GLYMA_13G336200 (Triosephosphate isomerase), Glycine max

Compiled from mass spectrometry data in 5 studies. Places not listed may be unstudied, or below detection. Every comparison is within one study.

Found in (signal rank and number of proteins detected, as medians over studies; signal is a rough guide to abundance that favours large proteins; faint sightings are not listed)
* alternative protein food — #120 of 4300 (1 study)
* tofu — #160 of 1300 (1 study)
* miso (microbial community with Glycine max) — #160 of 1200 (1 study)
* leaf (Glycine max with Tetranychus urticae) — #210 of 840 (1 study)
* leaf — #320 of 1800 (3 studies, 210 to 660)

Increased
* low phosphate vs high phosphate, in first trifoliate leaves of soybean (Williams 82) seedlings grown hydroponically: 2-fold (n=3)